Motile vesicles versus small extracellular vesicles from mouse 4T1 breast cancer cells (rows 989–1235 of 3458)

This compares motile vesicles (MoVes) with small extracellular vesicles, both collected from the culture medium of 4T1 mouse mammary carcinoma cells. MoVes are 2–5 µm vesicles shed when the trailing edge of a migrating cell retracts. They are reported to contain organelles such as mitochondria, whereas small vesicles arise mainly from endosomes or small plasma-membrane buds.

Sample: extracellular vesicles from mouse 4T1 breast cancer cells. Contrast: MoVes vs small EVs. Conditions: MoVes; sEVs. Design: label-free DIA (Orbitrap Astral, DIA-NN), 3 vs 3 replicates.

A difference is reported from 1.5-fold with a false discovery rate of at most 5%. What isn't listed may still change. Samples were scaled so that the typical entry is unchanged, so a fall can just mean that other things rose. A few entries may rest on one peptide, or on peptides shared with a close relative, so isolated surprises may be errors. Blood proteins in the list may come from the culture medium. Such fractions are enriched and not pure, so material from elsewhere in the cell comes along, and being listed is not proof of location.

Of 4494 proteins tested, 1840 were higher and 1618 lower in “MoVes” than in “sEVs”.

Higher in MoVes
gene	accession	description	factor	q
Ndufaf7	Q9CWG8	Protein arginine methyltransferase NDUFAF7, mitochondrial	29-fold	4e-07
Apmap	Q9D7N9	Adipocyte plasma membrane-associated protein	29-fold	6e-08
Q99KU6	Q99KU6	Bombesin receptor-activated protein C6orf89 homolog	28-fold	4e-05
Tmem259	Q8CIV2	Membralin	28-fold	3e-05
Gpaa1	Q9WTK3	GPI-anchor transamidase component GPAA1	28-fold	2e-07
Acadm	P45952	Medium-chain specific acyl-CoA dehydrogenase, mitochondrial	28-fold	1e-07
Alg9	Q8VDI9	Alpha-1,2-mannosyltransferase ALG9	28-fold	8e-06
Ndst1	Q3UHN9	Bifunctional heparan sulfate N-deacetylase/N-sulfotransferase 1	27-fold	7e-08
Atp5f1a	Q03265	ATP synthase F(1) complex subunit alpha, mitochondrial	27-fold	4e-09
Ccdc167	Q9D162	Coiled-coil domain-containing protein 167	27-fold	4e-05
Fkbp11	Q9D1M7	Peptidyl-prolyl cis-trans isomerase FKBP11	27-fold	3e-08
Pecr	Q99MZ7	Peroxisomal trans-2-enoyl-CoA reductase	27-fold	2e-07
Lemd3	Q9WU40	Inner nuclear membrane protein Man1	27-fold	0.0004
Jagn1	Q5XKN4	Protein jagunal homolog 1	27-fold	2e-06
Arsa	P50428	Arylsulfatase A	27-fold	2e-06
Mlycd	Q99J39	Malonyl-CoA decarboxylase, mitochondrial	27-fold	1e-05
Selenof	Q9ERR7	Selenoprotein F	26-fold	3e-06
Mff	Q6PCP5	Mitochondrial fission factor	26-fold	4e-06
Tmx3	Q8BXZ1	Protein disulfide-isomerase TMX3	26-fold	1e-08
Cst3	P21460	Cystatin-C	26-fold	2e-07
Sptlc2	P97363	Serine palmitoyltransferase 2	26-fold	5e-07
Sil1	Q9EPK6	Nucleotide exchange factor SIL1	26-fold	5e-07
Rpusd4	Q9CWX4	Pseudouridylate synthase RPUSD4, mitochondrial	26-fold	0.01
Cox20	Q9D7J4	Cytochrome c oxidase assembly protein COX20, mitochondrial	26-fold	1e-05
Crot	Q9DC50	Peroxisomal carnitine O-octanoyltransferase	26-fold	6e-07
Ctsd	P18242	Cathepsin D	26-fold	1e-08
Sec61b	Q9CQS8	Protein transport protein Sec61 subunit beta	26-fold	4e-08
Gxylt1	Q3UHH8	Glucoside xylosyltransferase 1	26-fold	1e-05
Tram1	Q91V04	Translocating chain-associated membrane protein 1	26-fold	2e-07
Tbrg4	Q91YM4	FAST kinase domain-containing protein 4	26-fold	0.0009
Xxylt1	Q3U4G3	Xyloside xylosyltransferase 1	26-fold	3e-07
Cd40	P27512	Tumor necrosis factor receptor superfamily member 5	26-fold	7e-08
Hexb	P20060	Beta-hexosaminidase subunit beta	25-fold	6e-09
Hk1	P17710	Hexokinase-1	25-fold	2e-08
Ogfod3	Q9D136	2-oxoglutarate and iron-dependent oxygenase domain-containing protein 3	25-fold	3e-05
Abhd12	Q99LR1	Lysophosphatidylserine lipase ABHD12	25-fold	2e-07
Gdpd1	Q9CRY7	Lysophospholipase D GDPD1	25-fold	4e-08
Slc25a12	Q8BH59	Electrogenic aspartate/glutamate antiporter SLC25A12, mitochondrial	25-fold	2e-07
Tmem109	Q3UBX0	Voltage-gated monoatomic cation channel TMEM109	25-fold	5e-08
Dhcr7	O88455	7-dehydrocholesterol reductase	25-fold	9e-07
Selenot	P62342	Thioredoxin reductase-like selenoprotein T	25-fold	3e-06
B3glct	Q8BHT6	Beta-1,3-glucosyltransferase	25-fold	0.0004
Acsf3	Q3URE1	Malonate--CoA ligase ACSF3, mitochondrial	25-fold	2e-05
Os9	Q8K2C7	Protein OS-9	25-fold	9e-07
Mtpap	Q9D0D3	Poly(A) RNA polymerase, mitochondrial	25-fold	4e-06
Lif	P09056	Leukemia inhibitory factor	25-fold	4e-06
Noa1	Q9JJG9	Nitric oxide-associated protein 1	25-fold	0.0002
Sptlc1	O35704	Serine palmitoyltransferase 1	24-fold	2e-08
Epdr1	Q99M71	Mammalian ependymin-related protein 1	24-fold	3e-08
Tmem256	Q5F285	Transmembrane protein 256	24-fold	7e-07
Pdk3	Q922H2	[Pyruvate dehydrogenase (acetyl-transferring)] kinase isozyme 3, mitochondrial	24-fold	3e-06
Manba	Q8K2I4	Beta-mannosidase	24-fold	4e-08
Clcc1	Q99LI2	Chloride channel CLIC-like protein 1	24-fold	1e-05
Dpp7	Q9ET22	Dipeptidyl peptidase 2	24-fold	3e-07
Nceh1	Q8BLF1	Neutral cholesterol ester hydrolase 1	24-fold	9e-06
Ero1b	Q8R2E9	ERO1-like protein beta	23-fold	1e-06
Lss	Q8BLN5	Lanosterol synthase	23-fold	2e-08
Psap	Q61207	Prosaposin	23-fold	1e-08
Dlat	Q8BMF4	Dihydrolipoyllysine-residue acetyltransferase component of pyruvate dehydrogenase complex, mitochondrial	23-fold	3e-07
Timm50	Q9D880	Mitochondrial import inner membrane translocase subunit TIM50	23-fold	6e-08
Ptpmt1	Q66GT5	Phosphatidylglycerophosphatase and protein-tyrosine phosphatase 1	23-fold	2e-07
Trnt1	Q8K1J6	CCA tRNA nucleotidyltransferase 1, mitochondrial	23-fold	5e-08
Lpcat3	Q91V01	Lysophospholipid acyltransferase 5	23-fold	9e-07
Prcp	Q7TMR0	Lysosomal Pro-X carboxypeptidase	23-fold	9e-08
Afg3l2	Q8JZQ2	Mitochondrial inner membrane m-AAA protease component AFG3L2	23-fold	1e-05
Dnajb11	Q99KV1	DnaJ homolog subfamily B member 11	22-fold	2e-08
Ftsj3	Q9DBE9	pre-rRNA 2'-O-ribose RNA methyltransferase FTSJ3	22-fold	9e-07
Agpat2	Q8K3K7	1-acyl-sn-glycerol-3-phosphate acyltransferase beta	22-fold	3e-06
Rars2	Q3U186	Probable arginine--tRNA ligase, mitochondrial	22-fold	8e-07
Ermp1	Q3UVK0	Endoplasmic reticulum metallopeptidase 1	22-fold	1e-08
Rcn1	Q05186	Reticulocalbin-1	22-fold	8e-09
Acads	Q07417	Short-chain specific acyl-CoA dehydrogenase, mitochondrial	22-fold	4e-06
Ifi30	Q9ESY9	Gamma-interferon-inducible lysosomal thiol reductase	22-fold	3e-07
Pofut2	Q8VHI3	GDP-fucose protein O-fucosyltransferase 2	22-fold	9e-08
Tor1aip2	Q8BYU6	Torsin-1A-interacting protein 2	22-fold	1e-07
Rida	P52760	2-iminobutanoate/2-iminopropanoate deaminase	21-fold	4e-08
Mix23	Q8R3Q6	Protein MIX23	21-fold	0.005
Get1	Q8K0D7	Guided entry of tail-anchored proteins factor 1	21-fold	3e-05
Mrpl13	Q9D1P0	Large ribosomal subunit protein uL13m	21-fold	6e-05
Ikbip	Q9DBZ1	Inhibitor of nuclear factor kappa-B kinase-interacting protein	21-fold	1e-06
P3h1	Q3V1T4	Prolyl 3-hydroxylase 1	21-fold	1e-06
Kdelr1	Q99JH8	ER lumen protein-retaining receptor 1	21-fold	0.0001
Acaa2	Q8BWT1	3-ketoacyl-CoA thiolase, mitochondrial	21-fold	3e-07
Dpy19l1	A6X919	Protein C-mannosyl-transferase DPY19L1	21-fold	1e-06
Tst	P52196	Thiosulfate sulfurtransferase	21-fold	9e-08
Mars2	Q499X9	Methionine--tRNA ligase, mitochondrial	21-fold	2e-06
Tpm1	P58771	Tropomyosin alpha-1 chain	21-fold	1e-08
Lmf2	Q8C3X8	Lipase maturation factor 2	21-fold	2e-06
Pon2	Q62086	Serum paraoxonase/arylesterase 2	20-fold	8e-08
Nadk2	Q8C5H8	NAD kinase 2, mitochondrial	20-fold	4e-07
Ormdl3	Q9CPZ6	ORM1-like protein 3	20-fold	1e-06
Tmem40	Q4FJU9	Transmembrane protein 40	20-fold	8e-06
Mpdu1	Q9R0Q9	Mannose-P-dolichol utilization defect 1 protein	20-fold	1e-07
P4ha1	Q60715	Prolyl 4-hydroxylase subunit alpha-1	20-fold	3e-09
Dpm3	Q9D1Q4	Dolichol-phosphate mannosyltransferase subunit 3	20-fold	3e-06
Srprb	P47758	Signal recognition particle receptor subunit beta	20-fold	4e-08
Tmem9b	Q9JJR8	Transmembrane protein 9B	20-fold	3e-07
Acox1	Q9R0H0	Peroxisomal acyl-coenzyme A oxidase 1	20-fold	1e-06
Asah1	Q9WV54	Acid ceramidase	20-fold	6e-09
Galnt7	Q80VA0	N-acetylgalactosaminyltransferase 7	20-fold	1e-08
Poglut2	Q9JHP7	Protein O-glucosyltransferase 2	20-fold	2e-06
Pign	Q9R1S3	GPI ethanolamine phosphate transferase 1	19-fold	1e-05
Sh3pxd2a	O89032	SH3 and PX domain-containing protein 2A	19-fold	2e-07
Tmx1	Q8VBT0	Thioredoxin-related transmembrane protein 1	19-fold	5e-08
Mttp	O08601	Microsomal triglyceride transfer protein large subunit	19-fold	8e-06
Lonp2	Q9DBN5	Lon protease homolog 2, peroxisomal	19-fold	0.0003
Tmem97	Q8VD00	Sigma intracellular receptor 2	19-fold	5e-05
Hs2st1	Q8R3H7	Heparan sulfate 2-O-sulfotransferase 1	19-fold	8e-08
Mal2	Q8BI08	Protein MAL2	19-fold	5e-05
Txndc11	Q8K2W3	Thioredoxin domain-containing protein 11	19-fold	0.0005
Aldh3a2	P47740	Aldehyde dehydrogenase family 3 member A2	19-fold	5e-07
Vkorc1l1	Q6TEK5	Vitamin K epoxide reductase complex subunit 1-like protein 1	18-fold	1e-06
Erp44	Q9D1Q6	Endoplasmic reticulum resident protein 44	18-fold	2e-08
Decr1	Q9CQ62	2,4-dienoyl-CoA reductase [(3E)-enoyl-CoA-producing], mitochondrial	18-fold	1e-05
Bri3bp	Q8BXV2	BRI3-binding protein	18-fold	7e-08
Tm2d2	Q8R0I4	TM2 domain-containing protein 2	18-fold	1e-06
Eci2	Q9WUR2	Enoyl-CoA delta isomerase 2	18-fold	7e-05
Prkce	P16054	Protein kinase C epsilon type	18-fold	0.008
Lmf1	Q3U3R4	Lipase maturation factor 1	18-fold	2e-07
Jtb	O88824	Protein JTB	18-fold	7e-07
Atpaf2	Q91YY4	ATP synthase mitochondrial F1 complex assembly factor 2	18-fold	7e-05
Mrps31	Q61733	Small ribosomal subunit protein mS31	18-fold	6e-07
Mtnd5	P03921	NADH-ubiquinone oxidoreductase chain 5	18-fold	5e-06

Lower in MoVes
symbol	accession	protein name	factor	q
Top2b	Q64511	DNA topoisomerase 2-beta	5.6-fold	2e-05
Sars1	P26638	Serine--tRNA ligase, cytoplasmic	5.5-fold	2e-06
Pfkm	P47857	ATP-dependent 6-phosphofructokinase, muscle type	5.5-fold	0.0003
Dusp14	Q9JLY7	Dual specificity protein phosphatase 14	5.5-fold	2e-05
Hmgb1	P63158	High mobility group protein B1	5.5-fold	0.0002
Carhsp1	Q9CR86	Calcium-regulated heat stable protein 1	5.5-fold	4e-05
Nup133	Q8R0G9	Nuclear pore complex protein Nup133	5.5-fold	0.002
Hnrnpc	Q9Z204	Heterogeneous nuclear ribonucleoproteins C1/C2	5.5-fold	4e-05
Znf207	Q9JMD0	BUB3-interacting and GLEBS motif-containing protein ZNF207	5.5-fold	4e-05
Naa15	Q80UM3	N-alpha-acetyltransferase 15, NatA auxiliary subunit	5.5-fold	4e-05
Rab5b	P61021	Ras-related protein Rab-5B	5.5-fold	0.0001
Ddx21	Q9JIK5	Nucleolar RNA helicase 2	5.4-fold	2e-05
Ybx1	P62960	Y-box-binding protein 1	5.4-fold	7e-06
Tspan4	Q9DCK3	Tetraspanin-4	5.4-fold	0.0002
Parn	Q8VDG3	Poly(A)-specific ribonuclease PARN	5.4-fold	0.0002
Poldip3	Q8BG81	Polymerase delta-interacting protein 3	5.4-fold	0.0003
Parp1	P11103	Poly [ADP-ribose] polymerase 1	5.4-fold	2e-05
Pxdn	Q3UQ28	Peroxidasin homolog	5.4-fold	2e-08
Sec13	Q9D1M0	Protein SEC13 homolog	5.4-fold	0.0001
Lsr	Q99KG5	Lipolysis-stimulated lipoprotein receptor	5.4-fold	2e-06
Cherp	Q8CGZ0	Calcium homeostasis endoplasmic reticulum protein	5.4-fold	9e-05
Nras	P08556	GTPase NRas	5.4-fold	4e-07
Ubac2	Q8R1K1	Ubiquitin-associated domain-containing protein 2	5.4-fold	0.0007
Prune1	Q8BIW1	Exopolyphosphatase PRUNE1	5.4-fold	0.0002
Plekho2	Q8K124	Pleckstrin homology domain-containing family O member 2	5.4-fold	0.0004
Atg5	Q99J83	Autophagy protein 5	5.4-fold	0.001
Ddah2	Q99LD8	Putative hydrolase DDAH2	5.4-fold	3e-05
Hnrnpm	Q9D0E1	Heterogeneous nuclear ribonucleoprotein M	5.4-fold	1e-05
Mcmbp	Q8R3C0	Mini-chromosome maintenance complex-binding protein	5.4-fold	5e-05
Smad1	P70340	Mothers against decapentaplegic homolog 1	5.4-fold	5e-05
Ifi202	Q9R002	Interferon-activable protein 202	5.4-fold	0.0004
Tom1l1	Q923U0	TOM1-like protein 1	5.4-fold	1e-07
Prom2	Q3UUY6	Prominin-2	5.3-fold	3e-08
Ap3b1	Q9Z1T1	AP-3 complex subunit beta-1	5.3-fold	0.0001
Smurf2	A2A5Z6	E3 ubiquitin-protein ligase SMURF2	5.3-fold	3e-07
Ndrg1	Q62433	Protein NDRG1	5.3-fold	2e-06
Bmp1	P98063	Bone morphogenetic protein 1	5.3-fold	8e-08
Rnf157	Q3TEL6	E3 ubiquitin ligase Rnf157	5.3-fold	6e-05
Nudt4	Q8R2U6	Diphosphoinositol polyphosphate phosphohydrolase 2	5.3-fold	0.0009
Gne	Q91WG8	Bifunctional UDP-N-acetylglucosamine 2-epimerase/N-acetylmannosamine kinase	5.3-fold	0.0002
Gcn1	E9PVA8	Stalled ribosome sensor GCN1	5.3-fold	1e-05
Srp54	P14576	Signal recognition particle subunit SRP54	5.3-fold	0.0006
Sntb2	Q61235	Beta-2-syntrophin	5.3-fold	8e-06
Sdc4	O35988	Syndecan-4	5.2-fold	4e-06
Npnt	Q91V88	Nephronectin	5.2-fold	2e-05
Cldn12	Q9ET43	Claudin-12	5.2-fold	2e-05
Cdk5	P49615	Cyclin-dependent kinase 5	5.2-fold	8e-05
Strap	Q9Z1Z2	Serine-threonine kinase receptor-associated protein	5.2-fold	1e-06
Pkp3	Q9QY23	Plakophilin-3	5.2-fold	6e-07
Abi2	P62484	Abl interactor 2	5.2-fold	3e-05
Fn1	P11276	Fibronectin	5.2-fold	3e-08
Rap2b	P61226	Ras-related protein Rap-2b	5.2-fold	4e-08
Rab8b	P61028	Ras-related protein Rab-8B	5.2-fold	8e-06
Exosc2	Q8VBV3	Exosome complex component RRP4	5.2-fold	0.0005
Ablim1	Q8K4G5	Actin-binding LIM protein 1	5.2-fold	0.002
Fcsk	Q7TMC8	L-fucose kinase	5.2-fold	0.002
Kdf1	A2A9F4	Keratinocyte differentiation factor 1	5.2-fold	0.0002
Mras	O08989	Ras-related protein M-Ras	5.2-fold	2e-05
Tbc1d9b	Q5SVR0	TBC1 domain family member 9B	5.2-fold	0.005
Pnkp	Q9JLV6	Bifunctional polynucleotide phosphatase/kinase	5.1-fold	8e-05
Ddx3x	Q62167	ATP-dependent RNA helicase DDX3X	5.1-fold	2e-05
Epb41l4b	Q9JMC8	Band 4.1-like protein 4B	5.1-fold	0.0002
Marcks	P26645	Myristoylated alanine-rich C-kinase substrate	5.1-fold	4e-05
Lyar	Q08288	Cell growth-regulating nucleolar protein	5.1-fold	0.0003
Copg1	Q9QZE5	Coatomer subunit gamma-1	5.1-fold	0.0002
Chmp4c	Q9D7F7	Charged multivesicular body protein 4c	5.1-fold	1e-06
Snrpd2	P62317	Small nuclear ribonucleoprotein Sm D2	5.1-fold	0.0001
Cpsf3	Q9QXK7	Cleavage and polyadenylation specificity factor subunit 3	5.1-fold	0.007
Uap1l1	Q3TW96	UDP-N-acetylhexosamine pyrophosphorylase-like protein 1	5.1-fold	3e-06
Carm1	Q9WVG6	Histone-arginine methyltransferase CARM1	5.1-fold	1e-05
Tcerg1	Q8CGF7	Transcription elongation regulator 1	5-fold	0.0002
Q8K207	Q8K207	Uncharacterized protein C1orf21 homolog	5-fold	0.02
Rab31	Q921E2	Ras-related protein Rab-31	5-fold	8e-06
Pin1	Q9QUR7	Peptidyl-prolyl cis-trans isomerase NIMA-interacting 1	5-fold	0.0008
Vcp	Q01853	Transitional endoplasmic reticulum ATPase	5-fold	1e-06
Cc2d1a	Q8K1A6	Coiled-coil and C2 domain-containing protein 1A	5-fold	4e-06
Eif3k	Q9DBZ5	Eukaryotic translation initiation factor 3 subunit K	5-fold	9e-07
Tes	P47226	Testin	5-fold	9e-06
Eps8	Q08509	Epidermal growth factor receptor kinase substrate 8	5-fold	2e-06
Ubap1	Q8BH48	Ubiquitin-associated protein 1	5-fold	1e-05
Ilf2	Q9CXY6	Interleukin enhancer-binding factor 2	5-fold	2e-05
Aprt	P08030	Adenine phosphoribosyltransferase	5-fold	2e-05
Gatd1	Q8BFQ8	Glutamine amidotransferase-like class 1 domain-containing protein 1	5-fold	0.004
Srp68	Q8BMA6	Signal recognition particle subunit SRP68	5-fold	0.009
Prss27	Q8BJR6	Serine protease 27	5-fold	0.002
Brox	Q8K2Q7	BRO1 domain-containing protein BROX	5-fold	2e-07
Dnm1l	Q8K1M6	Dynamin-1-like protein	5-fold	7e-07
Bysl	O54825	Bystin	4.9-fold	0.003
Oas1a	P11928	2'-5'-oligoadenylate synthase 1A	4.9-fold	0.03
Dnmt1	P13864	DNA (cytosine-5)-methyltransferase 1	4.9-fold	2e-05
Hnrnph1	O35737	Heterogeneous nuclear ribonucleoprotein H	4.9-fold	0.001
Eif3d	O70194	Eukaryotic translation initiation factor 3 subunit D	4.9-fold	2e-05
Nck2	O55033	Cytoplasmic protein NCK2	4.9-fold	3e-06
Ptpra	P18052	Receptor-type tyrosine-protein phosphatase alpha	4.9-fold	3e-06
Efnb1	P52795	Ephrin-B1	4.9-fold	0.0001
Arf5	P84084	ADP-ribosylation factor 5	4.9-fold	0.0003
Rpl38	Q9JJI8	Large ribosomal subunit protein eL38	4.9-fold	1e-05
Csnk1d	Q9DC28	Casein kinase I isoform delta	4.9-fold	0.006
Prps1	Q9D7G0	Ribose-phosphate pyrophosphokinase 1	4.9-fold	2e-05
Dock1	Q8BUR4	Dedicator of cytokinesis protein 1	4.9-fold	0.0005
Cnnm2	Q3TWN3	Metal transporter CNNM2	4.9-fold	0.0009
Rbmxl1	Q91VM5	RNA binding motif protein, X-linked-like-1	4.9-fold	3e-05
Nans	Q99J77	N-acetylneuraminate-9-phosphate synthase	4.9-fold	6e-07
Elp1	Q7TT37	Elongator complex protein 1	4.9-fold	0.0007
Btf3l4	Q9CQH7	Transcription factor BTF3 homolog 4	4.9-fold	0.007
Mthfd1	Q922D8	C-1-tetrahydrofolate synthase, cytoplasmic	4.9-fold	2e-06
Nhsl3	A2A7S8	NHS-like protein 3	4.9-fold	6e-05
Chmp2b	Q8BJF9	Charged multivesicular body protein 2b	4.8-fold	5e-05
Nars1	Q8BP47	Asparagine--tRNA ligase, cytoplasmic	4.8-fold	2e-07
Yipf4	Q8C407	Protein YIPF4	4.8-fold	0.0006
Parp12	Q8BZ20	Protein mono-ADP-ribosyltransferase PARP12	4.8-fold	0.0005
Sf3b4	Q8QZY9	Splicing factor 3B subunit 4	4.8-fold	0.0008
Cdk2	P97377	Cyclin-dependent kinase 2	4.8-fold	9e-05
Ppp6c	Q9CQR6	Serine/threonine-protein phosphatase 6 catalytic subunit	4.8-fold	0.0001
Gpnmb	Q99P91	Transmembrane glycoprotein NMB	4.8-fold	0.0001
Ppp2r2a	Q6P1F6	Serine/threonine-protein phosphatase 2A 55 kDa regulatory subunit B alpha isoform	4.8-fold	3e-06
Acin1	Q9JIX8	Apoptotic chromatin condensation inducer in the nucleus	4.8-fold	0.0004
Irgm1	Q60766	Immunity-related GTPase family M protein 1	4.8-fold	5e-05
Focad	A2AKG8	Focadhesin	4.7-fold	0.004
Spast	Q9QYY8	Spastin	4.7-fold	0.0001
Idh1	O88844	Isocitrate dehydrogenase [NADP] cytoplasmic	4.7-fold	9e-07
Wdr6	Q99ME2	tRNA (34-2'-O)-methyltransferase regulator WDR6	4.7-fold	0.0005
Rars1	Q9D0I9	Arginine--tRNA ligase, cytoplasmic	4.7-fold	2e-07
Copa	Q8CIE6	Coatomer subunit alpha	4.7-fold	2e-06